**Bordetella pertussis groES, Co-chaperonin GroES**

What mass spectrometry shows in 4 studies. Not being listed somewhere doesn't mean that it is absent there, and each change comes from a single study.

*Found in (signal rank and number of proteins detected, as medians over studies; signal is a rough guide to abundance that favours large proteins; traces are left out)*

cultured cells  rank 95 of 1500 (4 studies, 2 to 260)

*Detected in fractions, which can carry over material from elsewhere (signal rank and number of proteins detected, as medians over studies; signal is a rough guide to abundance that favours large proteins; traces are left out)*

cultured cells, culture medium  rank 13 of 710 (1 study)

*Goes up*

50 mM MgSO4 modulating conditions vs non-modulating conditions, in wild type, in Bordetella pertussis Tohama I cells grown in Stainer-Scholte medium: 2-fold (n=5)

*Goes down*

hfq deletion vs wild type, both in iron-replete medium, in Bordetella pertussis Tohama I cultured in Steiner-Scholte medium: 1.7-fold (n=4)
hfq deletion vs wild type, both in iron-depleted medium, in Bordetella pertussis Tohama I cultured in Steiner-Scholte medium: 2.2-fold (n=4)
iron-depleted vs iron-replete medium, hfq mutant, in Bordetella pertussis Tohama I cultured in Steiner-Scholte medium: 1.7-fold (n=4)